# Mus musculus Atrn Attractin

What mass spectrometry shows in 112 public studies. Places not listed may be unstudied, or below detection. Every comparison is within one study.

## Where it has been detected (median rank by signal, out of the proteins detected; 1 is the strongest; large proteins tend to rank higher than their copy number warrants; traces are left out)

  heart infarct border zone | no. 180 of 2900 (1 study)
  blood myeloid cells | no. 800 of 6000 (1 study)
  muscle satellite cells | no. 740 of 2700 (1 study)
  ML-1 cells | no. 2000 of 7000 (1 study)
  cultured hippocampal neurons | no. 1700 of 4400 (1 study)
  striatum | no. 2300 of 7800 (3 studies, 1700 to 3700)
  cortical neurons (Mus musculus with West Nile virus) | no. 2000 of 4800 (1 study)
  oocytes | no. 1800 of 3700 (1 study)
  cerebrospinal fluid | no. 1400 of 2200 (1 study)
  saliva | no. 1500 of 2200 (1 study)
  podocytes | no. 2700 of 7400 (1 study)
  thalamus | no. 3000 of 8800 (1 study)
  liver sinusoidal endothelial cells | no. 2900 of 6500 (1 study)
  full-grown oocytes | no. 2100 of 3400 (1 study)
  hippocampal neurons | no. 3100 of 7300 (2 studies, 1900 to 4400)
  hepatocytes | no. 3200 of 7700 (2 studies, 2800 to 3600)
  hippocampus | no. 3000 of 6600 (10 studies, middle half 2600 to 4100)
  brain | no. 3000 of 6700 (15 studies, middle half 2400 to 4100)
  bone marrow-derived macrophages | no. 3300 of 7800 (3 studies, 3200 to 5400)
  prefrontal cortex | no. 3000 of 6200 (3 studies, 2700 to 3200)
  primary neurons | no. 3800 of 9200 (1 study)
  retina | no. 3400 of 7300 (1 study)
  cerebral cortex | no. 3400 of 6500 (6 studies, 1700 to 4100)
  cortical neurons | no. 3300 of 6000 (5 studies, 1500 to 3600)
  tenocytes | no. 3500 of 6200 (1 study)
  fibroblasts | no. 3900 of 7900 (1 study)
  embryo head | no. 3900 of 7400 (1 study)
  cerebellum | no. 3700 of 6600 (3 studies, 2900 to 4300)
  C2C12 cells | no. 4100 of 7200 (1 study)
  cortex | no. 4000 of 6700 (1 study)
  testis | no. 5000 of 9600 (2 studies, 4200 to 5700)
  primary myoblasts | no. 4200 of 6000 (1 study)
  kidney glomerulus | no. 5100 of 8800 (1 study)
  muscle stem cells | no. 4500 of 6900 (1 study)
  embryonic fibroblasts | no. 4500 of 6900 (9 studies, middle half 3400 to 4700)
  blood progenitor cells | no. 5000 of 8300 (1 study)
  MIN6 cells | no. 5100 of 8300 (1 study)
  liver | no. 5100 of 7900 (7 studies, 1700 to 5800)
  NIH-3T3 cells | no. 4700 of 6800 (1 study)
  colon epithelial cells | no. 5000 of 7700 (1 study)
  hepatoma cells | no. 5400 of 8600 (1 study)
  spinal cord stem cell cultures | no. 5200 of 7700 (1 study)
  IMG microglial cells | no. 5600 of 8300 (1 study)
  kidney | no. 6500 of 11000 (1 study)

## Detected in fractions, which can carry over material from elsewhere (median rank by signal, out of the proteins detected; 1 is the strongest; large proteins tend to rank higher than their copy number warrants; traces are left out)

  embryonic fibroblasts, cell surface | no. 170 of 570 (1 study)
  B16-F1R2 cells, extracellular vesicles | no. 280 of 1500 (1 study)
  B16-F1 cells, extracellular vesicles | no. 300 of 1500 (1 study)
  dermal microvascular endothelial cells, extracellular vesicles | no. 600 of 3300 (1 study)

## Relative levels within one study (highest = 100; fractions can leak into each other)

  brain 100, liver 47, kidney 33
  fractions of 4T1 cells: motile vesicles 100, small extracellular vesicles 24, blebbisomes 15, 2800 g pellet 14, down to large extracellular vesicles 10

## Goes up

  secreted proteins in concentrated culture supernatant of mouse 9091 pancreatic cancer cells; trametinib plus nintedanib (3 days) vs untreated: 1.8-fold (n=3)
  secreted proteins in concentrated culture supernatant of mouse 9091 pancreatic cancer cells; trametinib plus nintedanib (7 days) vs untreated: 2.1-fold (n=3)
  primary B cells from mouse lymph nodes; activated vs naive: quantified only in Activated control (n=3)
  primary CD4+ T cells from mice transduced with an empty vector; CD3/CD28 activation for 24 h vs non-stimulated, empty vector: 2-fold (n=4)
  primary CD4+ T cells from mice transduced with an empty vector; CD3/CD28 activation for 48 h vs non-stimulated, empty vector: 2.2-fold (n=4)
  CD8+ T cells from wild-type mice; CD3/CD28 stimulation for 48 h vs not stimulated, Foxk1 knockout: quantified only in KO 48 h (n=4)
  cerebrospinal fluid of 3-month-old C57BL/6J mice; pexidartinib (PLX3397) microglia depletion vs untreated control: 1.6-fold (n=9)
  cultured primary mouse mast cells; IgE and IL-4 vs untreated: 1.5-fold (n=4)

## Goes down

  blood serum of adult male C57BL/6JCrl mice; adenine-induced chronic kidney disease vs control diet, both vehicle-treated: 1.7-fold (n=5)
  bone marrow-derived macrophages differentiated in vitro with M-CSF from C57BL/6J mice; LPS (10 ng/ml, 24 h) vs untreated: 1.7-fold (n=4)
  mouse embryonic fibroblasts and early iPSC colonies during reprogramming with Yamanaka factors; day 3 vs day 0 of reprogramming, CYLD-deficient: 1.7-fold (n=3)
  mouse macrophages in culture; Neisseria OMVs (50 µg/mL, 24 h) vs PBS: 1.7-fold (n=3)
  mouse MH22a hepatoma cells; tirapazamine-resistant subline (kept in 5 µM tirapazamine) vs parental line: 1.7-fold (n=3)
  primary hepatocytes isolated from liver of adult male C57BL/6NTac mice and 2D-cultured vs liver of adult male C57BL/6NTac mice; 24 h 2D culture of primary hepatocytes vs whole liver: quantified only in Liver (n=8)
  RAW264.7-Dox-Cas9 mouse macrophage cells with Cas9 induced by doxycycline; Psmb7 knockout vs ROSA control knockout, both stimulated with LPS: 1.5-fold (n=3)

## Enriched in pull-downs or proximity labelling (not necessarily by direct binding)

  biotin-labeled proteins enriched from mouse cerebellum after in vivo photo-proximity labeling with GRID2 nanobody Nb381-DBF and labeling reagent 3 (Hyd-PEG4-dBt); light irradiation (100 mA) vs no light: 2.6-fold (n=2)
  anti-HA pull-downs from immortalized mouse embryonic fibroblasts; LysoTag lysosome IP vs mock IP, wild-type VPS35: 8.7-fold (n=6)
  anti-HA pull-downs from homozygous VPS35 D620N knock-in mouse embryonic fibroblasts; LysoTag lysosome IP vs mock IP: 5-fold (n=6)
  acyl-biotin exchange pull-downs from immortalized mouse bone marrow-derived macrophages; hydroxylamine-treated vs no-hydroxylamine control, LPS-stimulated cells: 3.6-fold (n=3)
  anti-HA lysosome immunoprecipitates from mouse Neuro-2a neuroblastoma cells; TMEM192-3xHA anti-HA LysoIP vs untagged background, cells without human APOE: 19-fold (n=3)
  anti-HA lysosome immunoprecipitates from mouse Neuro-2a neuroblastoma cells; TMEM192-3xHA anti-HA LysoIP vs untagged background, cells expressing human APOE3: 110-fold (n=3)
  anti-HA lysosome immunoprecipitates from mouse Neuro-2a neuroblastoma cells; TMEM192-3xHA anti-HA LysoIP vs untagged background, cells expressing human APOE4: 18-fold (n=3)

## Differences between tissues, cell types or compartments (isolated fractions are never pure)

  extracellular vesicles from mouse 4T1 breast cancer cells; MoVes vs small EVs: 4.7-fold higher (n=3)
  extracellular vesicles from mouse 4T1 breast cancer cells; MoVes vs large EVs: 8.7-fold higher (n=3)
  Mus musculus; brain capillary fraction vs whole brain lysate: 2.1-fold lower (n=4)
  Mus musculus; cerebellum vs frontal cortex: 1.7-fold lower (n=8)
  Mus musculus; kidney vs brain: 3-fold lower (n=2)
  Mus musculus; liver vs brain: 2.2-fold lower (n=2)